# Staphylococcus aureus SAUSA300_0410 (Uncharacterized lipoprotein SAUSA300_0410)

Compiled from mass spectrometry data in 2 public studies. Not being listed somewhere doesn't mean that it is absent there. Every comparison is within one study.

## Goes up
growth in milk vs growth on BHI — Staphylococcus aureus JE2 (MRSA) cultures grown on agar — quantified only in Milk (n=5)
growth in milk vs growth on bovine serum — Staphylococcus aureus JE2 (MRSA) cultures grown on agar — quantified only in Milk (n=5)

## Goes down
6 µM L15 (5 h) vs DMSO — Staphylococcus aureus USA300 Lac (JE2) cells — 2x (n=4)